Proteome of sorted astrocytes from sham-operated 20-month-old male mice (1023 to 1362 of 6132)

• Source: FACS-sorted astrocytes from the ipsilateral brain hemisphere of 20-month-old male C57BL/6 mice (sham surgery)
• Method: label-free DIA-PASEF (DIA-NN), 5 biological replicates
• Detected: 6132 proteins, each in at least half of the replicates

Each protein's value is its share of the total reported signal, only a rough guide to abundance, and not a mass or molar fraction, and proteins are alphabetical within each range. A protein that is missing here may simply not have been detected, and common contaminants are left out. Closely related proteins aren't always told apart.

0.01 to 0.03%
• ATP-binding cassette sub-family B member 6 (Abcb6) [Q9DC29]
• (Lyso)-N-acylphosphatidylethanolamine lipase (Abhd4) [Q8VD66]
• Active breakpoint cluster region-related protein (Abr) [Q5SSL4]
• Acyl-CoA dehydrogenase family member 10 (Acad10) [Q8K370]
• Golgi resident protein GCP60 (Acbd3) [Q8BMP6]
• ATP-citrate synthase (Acly) [Q91V92]
• Acyl-coenzyme A thioesterase 11 (Acot11) [Q8VHQ9]
• Acylphosphatase-1 (Acyp1) [P56376]
• Activator of 90 kDa heat shock protein ATPase homolog 1 (Ahsa1) [Q8BK64]
• aldose reductase (Akr1b10) [G5E895]
• Estradiol 17 beta-dehydrogenase 5 (Akr1c6) [P70694]
• Aldehyde dehydrogenase family 3 member A2 (Aldh3a2) [P47740]
• Ankyrin repeat and SAM domain-containing protein 3 (Anks3) [Q9CZK6]
• Annexin A7 (Anxa7) [Q07076]
• AP-2 complex subunit alpha-1 (Ap2a1) [P17426]
• AP-2 complex subunit mu (Ap2m1) [P84091]
• Apoptosis inhibitor 5 (Api5) [O35841]
• Apolipoprotein D (Apod) [P51910]
• DCC-interacting protein 13-beta (Appl2) [Q8K3G9]
• Aquaporin-4 (Aqp4) [P55088]
• Cotranscriptional regulator ARB2A (Arb2a) [Q3TNH5]
• ADP-ribosylation factor 4 (Arf4) [P61750]
• Arginine and glutamate-rich protein 1 (Arglu1) [Q3UL36]
• Rho guanine nucleotide exchange factor 12 (Arhgef12) [Q8R4H2]
• Arsenite methyltransferase (As3mt) [Q91WU5]
• Bifunctional purine biosynthesis protein ATIC (Atic) [Q9CWJ9]
• V-type proton ATPase subunit H (Atp6v1h) [Q8BVE3]
• Ataxin-10 (Atxn10) [P28658]
• Brain and acute leukemia cytoplasmic protein (Baalc) [Q8VHV1]
• Bcl-2-like protein 13 (Bcl2l13) [P59017]
• Biliverdin reductase A (Blvra) [Q9CY64]
• 3'(2'),5'-bisphosphate nucleotidase 1 (Bpnt1) [Q9Z0S1]
• Basigin (Bsg) [P18572]
• Transcription factor BTF3 homolog 4 (Btf3l4) [Q9CQH7]
• Complement C1q tumor necrosis factor-related protein 5 (C1qtnf5) [Q8K479]
• Carbonic anhydrase 5B, mitochondrial (Ca5b) [Q9QZA0]
• Caldesmon 1 (Cald1) [E9QA16]
• Calcium/calmodulin-dependent protein kinase type II subunit alpha (Camk2a) [P11798]
• Adenylyl cyclase-associated protein 2 (Cap2) [Q9CYT6]
• Calsequestrin-2 (Casq2) [O09161]
• Cystathionine beta-synthase (Cbs) [Q91WT9]
• Chromobox protein homolog 3 (Cbx3) [P23198]
• Cell division cycle and apoptosis regulator protein 1 (Ccar1) [Q8CH18]
• Cell cycle and apoptosis regulator protein 2 (Ccar2) [Q8VDP4]
• Girdin (Ccdc88a) [Q5SNZ0]
• Coiled-coil domain-containing protein 90B, mitochondrial (Ccdc90b) [Q8C3X2]
• T-complex protein 1 subunit epsilon (Cct5) [P80316]
• T-complex protein 1 subunit eta (Cct7) [P80313]
• Cofilin-2 (Cfl2) [P45591]
• MICOS complex subunit Mic25 (Chchd6) [Q91VN4]
• Cholinephosphotransferase 1 (Chpt1) [Q8C025]
• Carbohydrate sulfotransferase 2 (Chst2) [Q80WV3]
• CLIP-associating protein 2 (Clasp2) [Q8BRT1]
• Clustered mitochondria protein homolog (Cluh) [Q5SW19]
• COX assembly mitochondrial protein homolog (Cmc1) [Q9CPZ8]
• Ciliary neurotrophic factor receptor subunit alpha (Cntfr) [O88507]
• Cytochrome c oxidase assembly factor 3 homolog, mitochondrial (Coa3) [Q9D2R6]
• Coatomer subunit beta (Copb1) [Q9JIF7]
• COP9 signalosome complex subunit 4 (Cops4) [O88544]
• COP9 signalosome complex subunit 5 (Cops5) [O35864]
• COP9 signalosome complex subunit 8 (Cops8) [Q8VBV7]
• Coronin-1B (Coro1b) [Q9WUM3]
• Cytochrome c oxidase subunit 7B, mitochondrial (Cox7b) [P56393]
• Carnitine O-palmitoyltransferase 1, liver isoform (Cpt1a) [P97742]
• Carnitine O-palmitoyltransferase 2, mitochondrial (Cpt2) [P52825]
• Cyclic AMP-responsive element-binding protein 1 (Creb1) [Q01147]
• Adapter molecule crk (Crk) [Q64010]
• Crk-like protein (Crkl) [P47941]
• Rootletin (Crocc) [Q8CJ40]
• Cathepsin B (Ctsb) [P10605]
• Cytochrome P450 (Cyp2d22) [Q9JKY7]
• CYFIP-related Rac1 interactor B (Cyrib) [Q921M7]
• Aspartate--tRNA ligase, cytoplasmic (Dars1) [Q922B2]
• Dynactin subunit 3 (Dctn3) [Q9Z0Y1]
• Putative hydrolase DDAH2 (Ddah2) [Q99LD8]
• ATP-dependent RNA helicase DDX1 (Ddx1) [Q91VR5]
• Dehydrogenase/reductase SDR family member 7 (Dhrs7) [Q9CXR1]
• Death-inducer obliterator 1 (Dido1) [Q8C9B9]
• DnaJ homolog subfamily A member 1 (Dnaja1) [P63037]
• Dynamin-1 (Dnm1) [P39053]
• Cytoplasmic dynein 1 intermediate chain 2 (Dync1i2) [O88487]
• Cytoplasmic dynein 1 light intermediate chain 2 (Dync1li2) [Q6PDL0]
• Ethylmalonyl-CoA decarboxylase (Echdc1) [Q9D9V3]
• Eukaryotic translation initiation factor 3 subunit B (Eif3b) [Q8JZQ9]
• Eukaryotic translation initiation factor 3 subunit F (Eif3f) [Q9DCH4]
• ER membrane protein complex subunit 2 (Emc2) [Q9CRD2]
• ER membrane protein complex subunit 8 (Emc8) [O70378]
• Endonuclease domain-containing 1 protein (Endod1) [Q8C522]
• Band 4.1-like protein 3 (Epb41l3) [Q9WV92]
• Epoxide hydrolase 1 (Ephx1) [Q9D379]
• Epidermal growth factor receptor substrate 15 (Eps15) [P42567]
• Epidermal growth factor receptor substrate 15-like 1 (Eps15l1) [Q60902]
• Endoplasmic reticulum metallopeptidase 1 (Ermp1) [Q3UVK0]
• Endoplasmic reticulum resident protein 44 (Erp44) [Q9D1Q6]
• Persulfide dioxygenase ETHE1, mitochondrial (Ethe1) [Q9DCM0]
• Acyl-CoA 6-desaturase (Fads2) [Q9Z0R9]
• Oxaloacetate tautomerase FAHD1, mitochondrial (Fahd1) [Q8R0F8]
• Protein FAM98B (Fam98b) [Q80VD1]
• rRNA 2'-O-methyltransferase fibrillarin (Fbl) [P35550]
• NADPH:adrenodoxin oxidoreductase, mitochondrial (Fdxr) [Q61578]
• Fermitin family homolog 2 (Fermt2) [Q8CIB5]
• Fibroblast growth factor 1 (Fgf1) [P61148]
• Four and a half LIM domains protein 1 (Fhl1) [P97447]
• Formin-binding protein 1 (Fnbp1) [Q80TY0]
• Polypeptide N-acetylgalactosaminyltransferase 2 (Galnt2) [Q6PB93]
• Glutaryl-CoA dehydrogenase, mitochondrial (Gcdh) [Q60759]
• Glutamate--cysteine ligase catalytic subunit (Gclc) [P97494]
• ATPase GET3 (Get3) [O54984]
• Gamma-glutamylcyclotransferase (Ggct) [Q9D7X8]
• Glycine dehydrogenase (decarboxylating), mitochondrial (Gldc) [Q91W43]
• Glutaredoxin-3 (Glrx3) [Q9CQM9]
• Glutaredoxin-related protein 5, mitochondrial (Glrx5) [Q80Y14]
• Golgin subfamily A member 2 (Golga2) [Q921M4]
• Protein GOLM2 (Golm2) [Q6P2L7]
• Gephyrin (Gphn) [Q8BUV3]
• Neuronal membrane glycoprotein M6-b (Gpm6b) [P35803]
• Growth factor receptor-bound protein 2 (Grb2) [Q60631]
• Glyoxylate reductase/hydroxypyruvate reductase (Grhpr) [Q91Z53]
• Glutathione synthetase (Gss) [P51855]
• Glutathione S-transferase Mu 7 (Gstm7) [Q80W21]
• Glutathione S-transferase theta-1 (Gstt1) [Q64471]
• Maleylacetoacetate isomerase (Gstz1) [Q9WVL0]
• glycerol kinase (Gykl1) [Q8C635]
• Glycogen [starch] synthase, muscle (Gys1) [Q9Z1E4]
• Histone H1.5 (H1-5) [P43276]
• Hydroxyacylglutathione hydrolase, mitochondrial (Hagh) [Q99KB8]
• Histidine--tRNA ligase, cytoplasmic (Hars1) [Q61035]
• Hemoglobin subunit alpha (Hba) [P01942]
• Haloacid dehalogenase-like hydrolase domain-containing 5 (Hdhd5) [Q91WM2]
• Heme oxygenase 2 (Hmox2) [O70252]
• Heterogeneous nuclear ribonucleoprotein U-like protein 1 (Hnrnpul1) [Q8VDM6]
• Heat shock factor-binding protein 1 (Hsbp1) [Q9CQZ1]
• 3-hydroxyacyl-CoA dehydrogenase type-2 (Hsd17b10) [O08756]
• Estradiol 17-beta-dehydrogenase 11 (Hsd17b11) [Q9EQ06]
• Hydroxysteroid dehydrogenase-like protein 2 (Hsdl2) [Q2TPA8]
• Heat shock 70 kDa protein 1B (Hspa1b/Hspa1a) [P17879]
• Heat shock 70 kDa protein 4 (Hspa4) [Q61316]
• Hypoxia up-regulated protein 1 (Hyou1) [Q9JKR6]
• Insulin-degrading enzyme (Ide) [Q9JHR7]
• Interleukin enhancer-binding factor 3 (Ilf3) [Q9Z1X4]
• Integrin beta-1 (Itgb1) [P09055]
• Inositol-tetrakisphosphate 1-kinase (Itpk1) [Q8BYN3]
• Kelch repeat and BTB domain-containing protein 11 (Kbtbd11) [Q8BNW9]
• Histone-lysine N-methyltransferase 2D (Kmt2d) [Q6PDK2]
• Serine beta-lactamase-like protein LACTB, mitochondrial (Lactb) [Q9EP89]
• Laminin subunit beta-2 (Lamb2) [Q61292]
• Laminin subunit gamma-1 (Lamc1) [P02468]
• Galectin-related protein (Lgalsl) [Q8VED9]
• Octanoyl-[acyl-carrier-protein]:protein N-octanoyltransferase LIPT2, mitochondrial (Lipt2) [Q9D009]
• Leucine-rich PPR motif-containing protein, mitochondrial (Lrpprc) [Q6PB66]
• Protein LSM12 (Lsm12) [Q9D0R8]
• U6 snRNA-associated Sm-like protein LSm6 (Lsm6) [P62313]
• Leukotriene A-4 hydrolase (Lta4h) [P24527]
• Protein LZIC (Lzic) [Q8K3C3]
• Microtubule-associated protein 2 (Map2) [P20357]
• MAP7 domain-containing protein 1 (Map7d1) [A2AJI0]
• Microtubule-associated protein RP/EB family member 2 (Mapre2) [Q8R001]
• Methionine adenosyltransferase 2 subunit beta (Mat2b) [Q99LB6]
• Mitochondrial antiviral-signaling protein (Mavs) [Q8VCF0]
• Methyl-CpG-binding protein 2 (Mecp2) [Q9Z2D6]
• Methionine aminopeptidase 2 (Metap2) [O08663]
• Lactadherin (Mfge8) [P21956]
• Melanoma inhibitory activity protein 2 (Mia2) [Q91ZV0]
• Migration and invasion enhancer 1 (Mien1) [Q9CQ86]
• Myeloid leukemia factor 2 (Mlf2) [Q99KX1]
• Corrinoid adenosyltransferase MMAB (Mmab) [Q9D273]
• ER membrane protein complex subunit 5 (Mmgt1) [Q8K273]
• Large ribosomal subunit protein mL39 (Mrpl39) [Q9JKF7]
• Metaxin-2 (Mtx2) [O88441]
• Major urinary protein 2 (Mup2) [P11589]
• Myosin-14 (Myh14) [Q6URW6]
• Unconventional myosin-VI (Myo6) [Q64331]
• Alpha-N-acetylgalactosaminidase (Naga) [Q9QWR8]
• Gamma-soluble NSF attachment protein (Napg) [Q9CWZ7]
• ATP-dependent (S)-NAD(P)H-hydrate dehydratase (Naxd) [Q9CZ42]
• Neurocalcin-delta (Ncald) [Q91X97]
• Neural cell adhesion molecule 1 (Ncam1) [P13595]
• NADH dehydrogenase [ubiquinone] 1 alpha subcomplex subunit 3 (Ndufa3) [Q9CQ91]
• NADH dehydrogenase [ubiquinone] 1 alpha subcomplex subunit 9, mitochondrial (Ndufa9) [Q9DC69]
• Cysteine desulfurase (Nfs1) [Q9Z1J3]
• NFU1 iron-sulfur cluster scaffold homolog, mitochondrial (Nfu1) [Q9QZ23]
• Nidogen-1 (Nid1) [P10493]
• Omega-amidase NIT2 (Nit2) [Q9JHW2]
• Glycylpeptide N-tetradecanoyltransferase 1 (Nmt1) [O70310]
• H/ACA ribonucleoprotein complex subunit 3 (Nop10) [Q9CQS2]
• Nuclear receptor subfamily 2 group C member 2 (Nr2c2) [P49117]
• Vesicle-fusing ATPase (Nsf) [P46460]
• Nuclear migration protein nudC (Nudc) [O35685]
• Nuclear pore complex protein Nup107 (Nup107) [Q8BH74]
• Nuclear pore complex protein Nup133 (Nup133) [Q8R0G9]
• Nucleoporin Nup43 (Nup43) [P59235]
• Nuclear pore complex protein Nup85 (Nup85) [Q8R480]
• Nuclear pore complex protein Nup93 (Nup93) [Q8BJ71]
• Nuclear pore complex protein Nup98-Nup96 (Nup98) [Q6PFD9]
• OCIA domain-containing protein 1 (Ociad1) [Q9CRD0]
• Ubiquitin thioesterase OTUB1 (Otub1) [Q7TQI3]
• Proliferation-associated protein 2G4 (Pa2g4) [P50580]
• RNA polymerase II-associated factor 1 homolog (Paf1) [Q8K2T8]
• Platelet-activating factor acetylhydrolase IB subunit beta (Pafah1b1) [P63005]
• Serine/threonine-protein kinase PAK 1 (Pak1) [O88643]
• Prenylcysteine oxidase 1 (Pcyox1) [Q9CQF9]
• [Pyruvate dehydrogenase (acetyl-transferring)] kinase isozyme 2, mitochondrial (Pdk2) [Q9JK42]
• PDZ and LIM domain protein 4 (Pdlim4) [P70271]
• Peflin (Pef1) [Q8BFY6]
• Prefoldin subunit 2 (Pfdn2) [O70591]
• Prohibitin-2 (Phb2) [O35129]
• Peptidyl-prolyl cis-trans isomerase NIMA-interacting 1 (Pin1) [Q9QUR7]
• Phosphatidylinositol 5-phosphate 4-kinase type-2 alpha (Pip4k2a) [O70172]
• 1-phosphatidylinositol 4,5-bisphosphate phosphodiesterase beta-1 (Plcb1) [Q9Z1B3]
• Plastin-3 (Pls3) [Q99K51]
• Pinin (Pnn) [O35691]
• Protein O-glucosyltransferase 1 (Poglut1) [Q8BYB9]
• DNA-directed RNA polymerase II subunit RPB11 (Polr2j) [O08740]
• Peptidyl-prolyl cis-trans isomerase D (Ppid) [Q9CR16]
• Peptidyl-prolyl cis-trans isomerase F, mitochondrial (Ppif) [Q99KR7]
• Protein phosphatase 1B (Ppm1b) [P36993]
• Serine/threonine-protein phosphatase PP1-alpha catalytic subunit (Ppp1ca) [P62137]
• Serine/threonine-protein phosphatase 2A catalytic subunit alpha isoform (Ppp2ca) [P63330]
• Serine/threonine-protein phosphatase 2A 55 kDa regulatory subunit B alpha isoform (Ppp2r2a) [Q6P1F6]
• Serine/threonine-protein phosphatase 4 catalytic subunit (Ppp4c) [P97470]
• Serine/threonine-protein phosphatase 5 (Ppp5c) [Q60676]
• Lysosomal Pro-X carboxypeptidase (Prcp) [Q7TMR0]
• cAMP-dependent protein kinase catalytic subunit alpha (Prkaca) [P05132]
• Pre-mRNA-processing factor 40 homolog A (Prpf40a) [Q9R1C7]
• Pre-mRNA-processing-splicing factor 8 (Prpf8) [Q99PV0]
• 26S proteasome regulatory subunit 7 (Psmc2) [P46471]
• 26S proteasome regulatory subunit 6B (Psmc4) [P54775]
• 26S proteasome regulatory subunit 10B (Psmc6) [P62334]
• 26S proteasome non-ATPase regulatory subunit 1 (Psmd1) [Q3TXS7]
• 26S proteasome non-ATPase regulatory subunit 11 (Psmd11) [Q8BG32]
• 26S proteasome non-ATPase regulatory subunit 12 (Psmd12) [Q9D8W5]
• 26S proteasome non-ATPase regulatory subunit 6 (Psmd6) [Q99JI4]
• Proteasome activator complex subunit 2 (Psme2) [P97372]
• Parvalbumin alpha (Pvalb) [P32848]
• Pyrroline-5-carboxylate reductase 3 (Pycr3) [Q9DCC4]
• Glycogen phosphorylase, liver form (Pygl) [Q9ET01]
• Ras-related protein Rab-31 (Rab31) [Q921E2]
• UV excision repair protein RAD23 homolog A (Rad23a) [P54726]
• Ras-related protein Ral-A (Rala) [P63321]
• E3 SUMO-protein ligase RanBP2 (Ranbp2) [Q9ERU9]
• Ran GTPase-activating protein 1 (Rangap1) [P46061]
• RNA-binding protein 25 (Rbm25) [B2RY56]
• RNA-binding protein 39 (Rbm39) [Q8VH51]
• RNA-binding protein with serine-rich domain 1 (Rnps1) [Q99M28]
• Large ribosomal subunit protein uL11 (Rpl12) [P35979]
• Large ribosomal subunit protein eL13 (Rpl13) [P47963]
• Large ribosomal subunit protein eL14 (Rpl14) [Q9CR57]
• Large ribosomal subunit protein eL15 (Rpl15) [Q9CZM2]
• Large ribosomal subunit protein eL18 (Rpl18) [P35980]
• Large ribosomal subunit protein eL19 (Rpl19) [P84099]
• Large ribosomal subunit protein uL14 (Rpl23) [P62830]
• Large ribosomal subunit protein uL23 (Rpl23a) [P62751]
• Large ribosomal subunit protein eL27 (Rpl27) [P61358]
• Large ribosomal subunit protein uL3 (Rpl3) [P27659]
• Large ribosomal subunit protein eL33 (Rpl35a) [O55142]
• Large ribosomal subunit protein eL38 (Rpl38) [Q9JJI8]
• Large ribosomal subunit protein uL30 (Rpl7) [P14148]
• Small ribosomal subunit protein uS11 (Rps14) [P62264]
• Small ribosomal subunit protein uS8 (Rps15a) [P62245]
• Small ribosomal subunit protein uS10 (Rps20) [P60867]
• Small ribosomal subunit protein eS27-like (Rps27l) [Q6ZWY3]
• Small ribosomal subunit protein eS1 (Rps3a) [P97351]
• Small ribosomal subunit protein eS4 (Rps4x) [P62702]
• Small ribosomal subunit protein eS6 (Rps6) [P62754]
• Ribosomal protein S6 kinase alpha-3 (Rps6ka3) [P18654]
• Ribosome-binding protein 1 (Rrbp1) [Q99PL5]
• RWD domain-containing protein 1 (Rwdd1) [Q9CQK7]
• SUMO-activating enzyme subunit 1 (Sae1) [Q9R1T2]
• Scaffold attachment factor B1 (Safb) [D3YXK2]
• Scaffold attachment factor B2 (Safb2) [Q80YR5]
• Sorting and assembly machinery component 50 homolog (Samm50) [Q8BGH2]
• Serine--tRNA ligase, cytoplasmic (Sars1) [P26638]
• Ribosome maturation protein SBDS (Sbds) [P70122]
• Saccharopine dehydrogenase-like oxidoreductase (Sccpdh) [Q8R127]
• 45 kDa calcium-binding protein (Sdf4) [Q61112]
• Protein SEC13 homolog (Sec13) [Q9D1M0]
• Vesicle-trafficking protein SEC22b (Sec22b) [O08547]
• Nucleoporin SEH1 (Seh1l) [Q8R2U0]
• Septin-9 (Septin9) [Q80UG5]
• Serpin B6 (Serpinb6) [Q60854]
• Serpin H1 (Serpinh1) [P19324]
• Splicing factor 3A subunit 2 (Sf3a2) [Q62203]
• Splicing factor 3B subunit 2 (Sf3b2) [Q3UJB0]
• Sideroflexin-3 (Sfxn3) [Q91V61]
• Small glutamine-rich tetratricopeptide repeat-containing protein alpha (Sgta) [Q8BJU0]
• Serine hydroxymethyltransferase, mitochondrial (Shmt2) [Q9CZN7]
• Mitochondrial carnitine/acylcarnitine carrier protein (Slc25a20) [Q9Z2Z6]
• Sodium-coupled neutral amino acid transporter 3 (Slc38a3) [Q9DCP2]
• Sodium- and chloride-dependent glycine transporter 1 (Slc6a9) [P28571]
• Small acidic protein (Smap) [Q9R0P4]
• SWI/SNF-related matrix-associated actin-dependent regulator of chromatin subfamily E member 1 (Smarce1) [O54941]
• Structural maintenance of chromosomes protein 1A (Smc1a) [Q9CU62]
• Structural maintenance of chromosomes protein 3 (Smc3) [Q9CW03]
• WD40 repeat-containing protein SMU1 (Smu1) [Q3UKJ7]
• Alpha-synuclein (Snca) [O55042]
• Beta-synuclein (Sncb) [Q91ZZ3]
• Staphylococcal nuclease domain-containing protein 1 (Snd1) [Q78PY7]
• U5 small nuclear ribonucleoprotein 40 kDa protein (Snrnp40) [Q6PE01]
• Small nuclear ribonucleoprotein Sm D1 (Snrpd1) [P62315]
• Alpha-1-syntrophin (Snta1) [Q61234]
• Sorting nexin-1 (Snx1) [Q9WV80]
• Sorting nexin-5 (Snx5) [Q9D8U8]
• Spermatogenesis-associated protein 13 (Spata13) [Q5DU57]
• Signal peptidase complex subunit 2 (Spcs2) [Q9CYN2]
• Spermidine synthase (Srm) [Q64674]
• Serine/arginine repetitive matrix protein 1 (Srrm1) [Q52KI8]
• Serine/arginine-rich splicing factor 6 (Srsf6) [Q3TWW8]
• Stomatin-like protein 2, mitochondrial (Stoml2) [Q99JB2]
• TAF15 RNA polymerase II, TATA box binding protein (TBP)-associated factor (Taf15) [Q8BQ46]
• Tubulin-folding cofactor B (Tbcb) [Q9D1E6]
• TFG protein (Tfg) [Q9Z1A1]
• Trans-Golgi network integral membrane protein 1 (Tgoln1) [Q62313]
• Mitochondrial import inner membrane translocase subunit Tim10 (Timm10) [P62073]
• Transmembrane 9 superfamily member 2 (Tm9sf2) [P58021]
• Transmembrane 9 superfamily member 4 (Tm9sf4) [Q8BH24]
• Transmembrane emp24 domain-containing protein 2 (Tmed2) [Q9R0Q3]
• Voltage-gated monoatomic cation channel TMEM109 (Tmem109) [Q3UBX0]
• Protein disulfide-isomerase TMX3 (Tmx3) [Q8BXZ1]
• Thioredoxin-related transmembrane protein 4 (Tmx4) [Q8C0L0]
• Transportin-1 (Tnpo1) [Q8BFY9]
• Tensin-3 (Tns3) [Q5SSZ5]
• Toll-interacting protein (Tollip) [Q9QZ06]
• Tumor protein D54 (Tpd52l2) [Q9CYZ2]
• Thiopurine S-methyltransferase (Tpmt) [O55060]
• Tubulin beta-3 chain (Tubb3) [Q9ERD7]
• Thioredoxin-like protein 4A (Txnl4a) [P83877]
• Splicing factor U2AF 35 kDa subunit (U2af1) [Q9D883]
• E3 ubiquitin-protein ligase UBR4 (Ubr4) [A2AN08]
• UBX domain-containing protein 1 (Ubxn1) [Q922Y1]
• UDP-glucose:glycoprotein glucosyltransferase 1 (Uggt1) [Q6P5E4]
• UDP-glucuronosyltransferase 2B17 (Ugt2b17) [P17717]
• Uricase (Uox) [P25688]
• Cytochrome b-c1 complex subunit 8 (Uqcrq) [Q9CQ69]
• General vesicular transport factor p115 (Uso1) [Q9Z1Z0]
• Ubiquitin carboxyl-terminal hydrolase 14 (Usp14) [Q9JMA1]
• Ubiquitin carboxyl-terminal hydrolase 9X (Usp9x) [P70398]
• Vacuolar protein sorting-associated protein 35 (Vps35) [Q9EQH3]
• Exportin-1 (Xpo1) [Q6P5F9]
• 14-3-3 protein eta (Ywhah) [P68510]
• BUB3-interacting and GLEBS motif-containing protein ZNF207 (Znf207) [Q9JMD0]